Danio rerio grwd1 (Glutamate-rich WD repeat-containing protein 1) [Q6DBV2]

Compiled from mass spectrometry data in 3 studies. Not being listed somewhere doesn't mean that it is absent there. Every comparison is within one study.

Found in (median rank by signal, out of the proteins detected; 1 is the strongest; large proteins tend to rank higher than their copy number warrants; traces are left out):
• PAC2 cells — no. 2400 of 6400 (1 study)
• liver — no. 2400 of 5200 (1 study)
• larval trunk — no. 3700 of 5700 (1 study)

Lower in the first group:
• day 14 (stationary phase) vs day 8 (exponential phase) [zebrafish PAC2 embryonic cell line cultured cells]: 3× (n=4)
• day 28 (late stationary phase) vs day 4 (early exponential phase) [zebrafish PAC2 embryonic cell line cultured cells]: 2.1× (n=3)
• day 18 (early stationary phase) vs day 7 (mid-exponential phase) [zebrafish PAC2 embryonic cell line cultured cells]: 1.7× (n=3)